## Positive-mode lipid species detected in the canine cancer cell line OS24

OS24 is a canine cancer cell line from a panel whose lipid composition was profiled to help explain differences in ferroptosis sensitivity. Ferroptosis is a form of regulated cell death triggered by iron-dependent peroxidation of polyunsaturated lipids. Cells cultured in RPMI with fetal bovine serum were extracted with methyl-tert-butyl ether and analysed by reversed-phase LC-MS in positive-ion mode.

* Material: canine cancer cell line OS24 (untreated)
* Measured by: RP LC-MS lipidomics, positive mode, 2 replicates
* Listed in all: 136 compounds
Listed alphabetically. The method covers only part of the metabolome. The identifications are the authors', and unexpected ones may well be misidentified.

| metabolite | detected in |
| --- | --- |
| CE 16:0 | 2/2 |
| CE 16:1 | 2/2 |
| CE 17:1 | 2/2 |
| CE 18:1 | 2/2 |
| CE 18:2 | 2/2 |
| CE 18:3 | 2/2 |
| CE 20:2 | 2/2 |
| CE 20:3 | 2/2 |
| CE 20:4 | 2/2 |
| CE 20:5 | 2/2 |
| CE 22:4 | 2/2 |
| CE 22:5 | 2/2 |
| CE 22:6 | 2/2 |
| CE 24:4 | 2/2 |
| Cer 18:0;O2/16:0 | 2/2 |
| Cer 18:0;O2/22:0 | 2/2 |
| Cer 18:0;O2/24:0 | 2/2 |
| Cer 18:0;O2/24:1 | 2/2 |
| Cer 18:1;O/20:0 | 2/2 |
| Cer 18:1;O/22:0 | 2/2 |
| Cer 18:1;O/24:0 | 2/2 |
| Cer 18:1;O/24:1 | 2/2 |
| Cer 18:1;O2/14:0 | 2/2 |
| Cer 18:1;O2/15:0 | 2/2 |
| Cer 18:1;O2/16:0 | 2/2 |
| Cer 18:1;O2/18:0 | 2/2 |
| Cer 18:1;O2/20:0 | 2/2 |
| Cer 18:1;O2/22:0 | 2/2 |
| Cer 18:1;O2/22:1 | 2/2 |
| Cer 18:1;O2/23:0 | 2/2 |
| Cer 18:1;O2/24:0 | 2/2 |
| Cer 18:1;O2/24:1 | 2/2 |
| Cer 18:1;O2/26:0 | 2/2 |
| Cer 18:1;O2/26:1 | 2/2 |
| Cer 18:2;O2/16:0 | 2/2 |
| Cer 18:2;O2/22:0 | 2/2 |
| Cer 18:2;O2/23:0 | 2/2 |
| Cer 18:2;O2/24:0 | 2/2 |
| Cer 18:2;O2/26:0 | 2/2 |
| Cer 19:1;O2/24:0 | 2/2 |
| Coenzyme Q10 | 2/2 |
| DG 14:0_16:0 | 2/2 |
| DG 14:0_16:1 | 2/2 |
| DG 16:0_16:0 | 2/2 |
| DG 16:0_16:1 | 2/2 |
| DG 16:0_17:1 | 2/2 |
| DG 16:0_18:0 | 2/2 |
| DG 16:0_18:1 | 2/2 |
| DG 16:0_20:3 | 2/2 |
| DG 16:0_20:4 | 2/2 |
| DG 16:0_22:0 | 2/2 |
| DG 16:0_22:1 | 2/2 |
| DG 16:0_24:0 | 2/2 |
| DG 16:0_24:1 | 2/2 |
| DG 16:1_16:1 | 2/2 |
| DG 16:1_18:1 | 2/2 |
| DG 16:1_24:0 | 1/2 |
| DG 17:2_18:0 | 2/2 |
| DG 18:0_18:0 | 2/2 |
| DG 18:0_18:1 | 2/2 |
| DG 18:0_20:2 | 2/2 |
| DG 18:0_20:4 | 2/2 |
| DG 18:0_22:3 (tentative) | 2/2 |
| DG 18:0_22:4 | 2/2 |
| DG 18:0_22:5 | 2/2 |
| DG 18:1_18:1 | 2/2 |
| DG 18:1_18:2 | 2/2 |
| DG 18:1_19:1 | 2/2 |
| DG 18:1_20:2 | 2/2 |
| DG 18:1_20:4 | 2/2 |
| DG 18:1_22:1 | 2/2 |
| DG 18:1_22:2 | 2/2 |
| DG 18:1_22:3 (tentative) | 2/2 |
| DG 18:1_22:4 | 2/2 |
| DG 18:1_22:5 | 2/2 |
| DG 18:1_22:6 | 2/2 |
| DG 18:1_24:0 | 2/2 |
| DG 18:1_24:1 | 2/2 |
| DG 18:1_24:4 | 2/2 |
| Hex2Cer 18:1;O2/16:0 | 2/2 |
| Hex2Cer 18:1;O2/24:0 | 2/2 |
| Hex2Cer 18:1;O2/24:1 | 2/2 |
| HexCer 18:1;O2/16:0 | 2/2 |
| HexCer 18:1;O2/22:0 | 2/2 |
| HexCer 18:1;O2/23:0 | 2/2 |
| HexCer 18:1;O2/24:0 | 2/2 |
| HexCer 18:1;O2/24:0;O | 2/2 |
| HexCer 18:1;O2/26:0 | 2/2 |
| HexCer 18:1;O2/26:1 | 2/2 |
| HexCer 18:2;O2/16:0 | 2/2 |
| SM 32:0;O2 | 2/2 |
| SM 32:1;O2 | 2/2 |
| SM 32:2;O2 | 2/2 |
| SM 33:0;O2 | 2/2 |
| SM 33:1;O2 | 2/2 |
| SM 34:0;O2 | 2/2 |
| SM 34:1;O2 | 2/2 |
| SM 34:1;O3 | 2/2 |
| SM 34:2;O2 | 2/2 |
| SM 35:1;O2 | 2/2 |
| SM 36:0;O2 | 2/2 |
| SM 36:1;O2 | 2/2 |
| SM 36:2;O2 | 2/2 |
| SM 38:0;O2 | 2/2 |
| SM 38:1;O2 | 2/2 |
| SM 38:2;O2 | 2/2 |
| SM 40:0;O2 | 2/2 |
| SM 40:1;O2 | 2/2 |
| SM 41:1;O2 | 2/2 |
| SM 42:1;O2 | 2/2 |
| SM 42:2;O2 | 2/2 |
| SM 42:3;O2 | 2/2 |
| SM 44:1;O2 | 2/2 |
| SM 44:2;O2 | 2/2 |
| ST 27:1;O | 2/2 |
| ST 27:2;O | 2/2 |
| TG 12:0_12:0_16:0 | 1/2 |
| TG 12:0_14:0_16:0 | 1/2 |
| TG 13:0_14:0_16:0 | 1/2 |
| TG 14:0_14:0_16:0 | 1/2 |
| TG 14:0_14:0_16:1 | 1/2 |
| TG 14:0_15:0_16:0 | 1/2 |
| TG 14:0_15:0_18:1 | 1/2 |
| TG 14:0_15:0_18:4 | 1/2 |
| TG 14:0_16:0_16:0 | 2/2 |
| TG 14:0_16:0_16:1 | 2/2 |
| TG 14:0_16:0_18:1 | 2/2 |
| TG 14:0_16:1_17:1 | 2/2 |
| TG 15:0_16:0_16:0 | 1/2 |
| TG 15:0_16:0_18:1 | 2/2 |
| TG 16:0_16:0_16:0 | 2/2 |
| TG 16:0_16:0_18:0 | 2/2 |
| TG 16:0_16:0_18:1 | 2/2 |
| TG 16:0_17:0_18:0 | 1/2 |
| TG 16:0_18:0_20:0 | 2/2 |
| TG 16:1_16:1_20:5 | 2/2 |

Sphingolipids are well represented, with a long series of ceramides (acyl chains 14:0 to 26:1), hexosylceramides and dihexosylceramides. A series of cholesteryl esters from CE 16:0 to CE 24:4 was also detected.